**Dihydrolipoyl dehydrogenase (VIT_05s0020g00380) in Vitis vinifera**

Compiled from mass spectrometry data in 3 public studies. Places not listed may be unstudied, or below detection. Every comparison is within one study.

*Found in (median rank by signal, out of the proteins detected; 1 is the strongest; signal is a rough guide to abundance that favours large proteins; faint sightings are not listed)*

leaf	#48 of 2900 (1 study)
leaf (Vitis vinifera with Grapevine red blotch virus)	#49 of 3000 (1 study)
leaf petiole (Vitis vinifera with Grapevine red blotch virus)	#96 of 4000 (1 study)
berry skin (Vitis vinifera with Vitis labrusca)	#46 of 820 (1 study)
young leaf	#79 of 2400 (1 study)
young leaf (Vitis vinifera with Grapevine red blotch virus)	#83 of 2400 (1 study)
leaf petiole	#120 of 3900 (1 study)
berry skin	#76 of 1000 (1 study)
berry skin (Vitis vinifera with Vitis berlandieri with Vitis riparia)	#76 of 1000 (1 study)
berry mesocarp	#210 of 1400 (1 study)